## deoD, Purine nucleoside phosphorylase DeoD-type, Staphylococcus aureus

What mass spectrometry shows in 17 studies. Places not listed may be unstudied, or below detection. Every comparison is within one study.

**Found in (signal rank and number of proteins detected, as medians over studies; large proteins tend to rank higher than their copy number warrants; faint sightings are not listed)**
  cultured cells | no. 180 of 1400 (14 studies, middle half 100 to 230)

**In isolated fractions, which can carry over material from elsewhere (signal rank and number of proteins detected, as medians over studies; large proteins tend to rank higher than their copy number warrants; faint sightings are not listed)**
  cultured cells, culture medium | no. 140 of 550 (4 studies, 100 to 150)
  cultured cells, cell surface | no. 190 of 750 (1 study)

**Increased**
  Staphylococcus aureus USA300 JE2 transposon mutants grown overnight in Todd Hewitt broth; Stk1 (pknB) disruption vs control sdrE disruption: 1.9x (n=4)
  Staphylococcus aureus USA300 JE2 strains grown in Mueller-Hinton broth; monensin-resistant mutant 2 vs susceptible parent strain: 1.3x (n=2)
  Staphylococcus aureus NCTC 8325 cultures in stationary growth phase; 3.13 µM I16 vs DMSO, stationary phase: 2.1x (n=3)

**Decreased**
  Staphylococcus aureus JE2 (MRSA) cultures grown on agar; growth in milk vs growth on BHI: 14x (n=5)
  Staphylococcus aureus JE2 (MRSA) cultures grown on agar; growth in milk vs growth on bovine serum: 12x (n=5)
  Staphylococcus aureus NCTC 8325 bacteria adhered to 3D-printed Ti-6Al-4V ELI surfaces for 8 h; TiO2 nanotube surface vs plain 3D-printed titanium surface: 1.9x (n=3)

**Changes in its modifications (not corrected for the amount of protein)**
  T5 phosphorylation (Q2FWB8): Staphylococcus aureus cultures exposed to acidic DMEM; stp deletion vs wild type: quantified only in wild type (n=4)